# PDZ binding kinase (Pbk) in Rattus norvegicus

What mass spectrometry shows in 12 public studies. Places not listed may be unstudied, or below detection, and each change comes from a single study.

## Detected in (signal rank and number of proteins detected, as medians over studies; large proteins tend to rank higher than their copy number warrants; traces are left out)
- spermatocytes | no. 200 of 4300 (1 study)
- spermatids | no. 580 of 4200 (1 study)
- testis | no. 710 of 4400 (2 studies, 670 to 740)
- PC12 cells | no. 1900 of 3900 (1 study)
- Sertoli cells | no. 2300 of 4400 (1 study)
- primitive heart tube | no. 3200 of 7100 (1 study)
- INS-1 cells | no. 2700 of 5000 (1 study)
- R28 cells | no. 2500 of 4200 (1 study)
- heart primordium | no. 3700 of 7200 (1 study)
- cardiomyocytes | no. 3300 of 5500 (1 study)
- INS-1E cells | no. 5000 of 10000 (1 study)

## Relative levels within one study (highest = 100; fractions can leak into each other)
- testis 100
- fractions of INS-1E cells: cytoplasm 100, whole 36, nucleus 3

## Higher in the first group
- bile acid diet (1% w/w, 10 days) vs control diet [colonic epithelial cells isolated from male Wistar Munich rats]: 1.5x (n=5)
- 24 h after oleic acid vs before treatment [lung tissue of rats]: 1.8x (n=3)

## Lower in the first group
- palmitate 0.4 mM (24 h) vs untreated [rat INS-1E insulinoma cells]: 1.9x (n=2)

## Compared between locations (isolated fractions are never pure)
- cytoplasm vs total lysate [Rattus norvegicus INS-1E cells]: 2.2x higher (n=3)
- nucleus vs total lysate [Rattus norvegicus INS-1E cells]: 12x lower (n=3)